Plasma acylcarnitines in obese adults with and without HIV on antiretroviral therapy

Plasma from obese adults living with HIV and taking antiretroviral therapy was compared with plasma from obese adults without HIV. The study asks whether altered fuel metabolism, especially of branched-chain amino acids, helps explain the insulin resistance seen with treated HIV. Acylcarnitines were measured as markers of mitochondrial fatty acid and amino acid oxidation.

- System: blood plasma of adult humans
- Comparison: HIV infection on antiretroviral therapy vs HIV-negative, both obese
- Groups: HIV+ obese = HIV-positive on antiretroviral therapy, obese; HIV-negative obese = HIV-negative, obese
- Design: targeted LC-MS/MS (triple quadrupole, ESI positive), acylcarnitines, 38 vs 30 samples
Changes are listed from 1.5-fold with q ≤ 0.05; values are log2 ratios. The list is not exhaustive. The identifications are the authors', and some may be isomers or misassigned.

Of 24 compounds compared, 1 was higher and none lower in “HIV+ obese” than in “HIV-negative obese”.

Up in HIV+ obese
- CAR 10:0;OH — +0.7

3-Hydroxydecanoylcarnitine, a medium-chain intermediate of mitochondrial beta-oxidation, is about 1.7-fold higher with HIV.